Anti-TRPC6 affinity purifications versus control IgG from mouse brain membranes (CL-91 detergent)

TRPC6 is a calcium-permeable cation channel of the TRPC3/6/7 subfamily, which is activated downstream of phospholipase C through diacylglycerol. Plasma membrane-enriched fractions from the brains of young wild-type mice were solubilized in the ComplexioLyte CL-91 buffer. Complexes were captured with different anti-TRPC6 antibodies, and the results were compared with purifications using non-specific control IgG.

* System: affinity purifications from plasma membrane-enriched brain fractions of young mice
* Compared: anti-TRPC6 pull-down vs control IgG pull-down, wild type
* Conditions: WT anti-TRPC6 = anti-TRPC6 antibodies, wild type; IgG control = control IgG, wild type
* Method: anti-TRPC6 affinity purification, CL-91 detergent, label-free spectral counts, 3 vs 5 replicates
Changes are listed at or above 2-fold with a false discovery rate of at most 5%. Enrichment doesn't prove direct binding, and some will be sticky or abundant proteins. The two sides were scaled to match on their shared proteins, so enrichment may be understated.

Of 619 proteins compared, 1 was enriched.

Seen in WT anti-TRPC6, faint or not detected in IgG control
* Trpc6 (Short transient receptor potential channel 6)  3/3 replicates

TRPC6 itself is detected only with the specific antibodies and not with control IgG, which confirms capture of the native channel. The anti-TRPC6 purifications were made with different antibodies and vary considerably from one another.